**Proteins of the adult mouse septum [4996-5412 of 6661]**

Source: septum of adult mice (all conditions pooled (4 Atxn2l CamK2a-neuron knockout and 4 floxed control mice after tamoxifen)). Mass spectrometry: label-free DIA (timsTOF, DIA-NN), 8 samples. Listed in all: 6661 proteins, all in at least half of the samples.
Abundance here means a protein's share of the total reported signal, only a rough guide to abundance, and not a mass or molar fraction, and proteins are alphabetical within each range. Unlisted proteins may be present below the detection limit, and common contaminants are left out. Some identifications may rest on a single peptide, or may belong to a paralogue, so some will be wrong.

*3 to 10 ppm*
• ABCD1
• ABRACL
• ACP2
• ADAL
• AFAP1L2
• AGBL4
• ALKBH3
• AMIGO1
• ANAPC13
• ANAPC2
• ANKDD1A
• ANO3
• ANTXR1
• AOX1
• APC2
• AQP4
• AQR
• ARAP1
• ARC
• ARHGAP27
• ARHGAP33
• ARID4B
• ASIC2
• ATG101
• ATP9B
• ATXN1
• AXIN1
• BABAM1
• BAIAP2L1
• BBOX1
• BBS7
• BBS9
• BCHE
• BCL11A
• BIN2
• BLOC1S2
• BMPR1A
• BMS1
• BOK
• BORCS6
• BRD8
• BRINP2
• BYSL
• C1orf43
• C1orf50
• CA10
• CA3
• CABLES2
• CACUL1
• CANT1
• CASP6
• CBFB
• CBLL1
• ccdc136 Coiled-coil domain containing 136a from Sparus aurata
• CCDC85B
• CCNT1
• CCNYL1
• CD99L2
• CDH3
• CDH6
• CDIP1
• CDK13
• CELSR2
• CEP290
• CEP97
• CETN3
• CGGBP1
• CHEK1
• CIBAR1
• CIC
• CLASRP
• CLMP
• CMC4
• CNTN6
• COG2
• COG7
• COLGALT1
• COMMD5
• COMTD1
• CPQ
• CPSF1
• CPTP
• CRACD
• CRADD
• CREBBP
• CRH
• CSTF2T
• CTU2
• CWC22
• CXCL12
• CXXC1
• DACT3
• DCAF6
• DCUN1D4
• DENND5B
• DGCR8
• DGKQ
• DHRS7
• DHTKD1
• DHX36
• DIMT1
• DIPK2A
• DIS3
• DIXDC1
• DMAC2L
• DNAAF9
• DNAJC28
• DNMT1
• DNTTIP1
• DPF1
• DUSP15
• DUSP23
• EDEM3
• EEIG1
• EFNA3
• EIF2A
• EIF4ENIF1
• EML6
• ENTPD5
• ERO1B
• ESYT2
• EXOSC2
• EXOSC8
• FBXL3
• FBXO30
• FBXW11
• FBXW2
• FCHSD2
• FER
• FGFR3
• FHIP2A
• FKBP1B
• FOXO3
• FRMD4B
• FUT11
• GABRA4
• GALE
• GALNT2
• GCA
• GCC1
• GNE
• GNL2
• GOLGA4
• GOLT1B
• GPAT4
• GPATCH8
• GPC3
• GRAMD1A
• GTF2H1
• GTF3C1
• GTF3C2
• HABP4
• HCN3
• HDAC3
• HERPUD2
• HM13
• HSD17B13
• HTR1B
• HYCC1
• IGBP1
• IGF2
• IGFBP7
• IGHV1-45
• IL1RAPL1
• INTS6
• INTS7
• INTS9
• IPO8
• IRAK1
• IRAK4
• ITGAM
• ITPR2
• IWS1
• KBTBD7
• KCNH1
• KCNJ4
• KCTD6
• KL
• KLHL11
• KLHL4
• KPTN
• LDB1
• LGALS3
• LIPE
• LMLN
• LRCH3
• LRP4
• LRRC1
• LRRC4C
• LRRN1
• LRRTM4
• LSS
• LYRM2
• MAN1A1
• MAP3K2
• MAPK14
• MAPKAPK2
• MARCHF6
• MATK
• MB
• MED15
• MEGF10
• MEPCE
• MEST
• MIEF1
• MIEN1
• MKRN2
• MLLT6
• MMS19
• MORF4L1
• MPHOSPH8
• MROH1
• MRPS14
• MRPS6
• MRTFA
• MSH2
• MTERF2
• MTHFD2L
• MTIF2
• NAB1
• NAB2
• NADK
• NAP1L5
• NASP
• NAT1
• NAV3
• NBR1
• NCOR1
• NCOR2
• NECTIN1
• NEK1
• NELFCD
• NFYC
• NHLRC2
• NKRF
• NOL4
• NOL4L
• NOP14
• NPRL2
• NR2C2
• NT5C3B
• NUDT3
• NUP133
• NUP188
• NYAP1
• ODAD4
• ORAI2
• PABPC5
• PAK6
• PARG
• PATJ
• PAXBP1
• PCBP4
• PCYT1A
• PDCL
• PDE1C
• PDE4DIP
• PDE5A
• PDIA5
• PDLIM4
• PDLIM7
• PFKFB3
• PHACTR3
• PHAF1
• PHAX
• PHF10
• PIK3CB
• PJA1
• PNPLA6
• PNPLA8
• POGLUT1
• POGZ
• POLR2D
• POLR2K
• POMGNT1
• PPIE
• PPP1R37
• PPP1R3D
• PRAG1
• PRICKLE1
• PRKCQ
• PRKCZ
• PRKG2
• PSME4
• PSMG3
• PTDSS2
• PTER
• PTGFRN
• PTGS1
• PTPN6
• PTPRK
• PTPRT
• PXK
• RAB28
• RAVER1
• RBM15
• RBM5
• RBMS1
• RECK
• RELA
• RGS20
• RHOJ
• RHOQ
• RIC8A
• RIC8B
• RICTOR
• RNPEPL1
• RPA3
• RPSA
• RRM1
• RSPH9
• RXRB
• SEC14L3
• SECISBP2L
• SELENOK
• SEMA4C
• SERPINB9
• SETDB1
• SGF29
• SHPK
• SIK2
• SLC25A10
• SLC25A29
• SLC27A2
• SLC2A13
• SLC30A1
• SLC35F3
• SLC38A1
• SLC4A7
• SLITRK5
• SMYD3
• SNRPA
• SOWAHC
• SP2
• SP3
• SPECC1L
• SPEG
• SPRED2
• SPTLC2
• SSBP3
• SSH2
• ST8SIA3
• STAC2
• STAMBP
• STAMBPL1
• STK3
• STK38
• STX17
• SYF2
• TAF6
• TBC1D1
• TBC1D8B
• TBC1D9
• TCF20
• TCF4
• TEKT1
• TFB1M
• THOC5
• TIMP3
• TK2
• TKFC
• TLE1
• TLE3
• TLK2
• TMCO3
• TMEM132A Transmembrane protein 132A from Pseudonaja textilis
• tmem145 Transmembrane protein 145 isoform X2 from Carassius auratus
• TMEM62
• TMEM68
• TNKS
• TPRKB
• TRAPPC13
• TRHDE
• TRIM24
• TTBK2
• TTLL1
• TUBG1
• TXNDC15
• TYRO3
• UBAP1
• UBE2Q2
• ULK2
• UNC13C
• UNC5B
• UNC80
• UQCC1
• UQCR10
• USP11
• USP25
• USP35
• UTP15
• UXS1
• VANGL2
• VASP
• VAV3
• VEZT
• VKORC1L1
• VSTM2B
• WASHC3
• WDFY2
• WDR17
• WDR19
• WDTC1
• WNK3
• XDH
• XPNPEP3
• XPO6
• XPOT
• YPEL5
• ZFAND2B
• ZFAND6
• ZFYVE26
• ZHX3
• ZMYM3
• ZNF24
• ZNF532
• ZSCAN26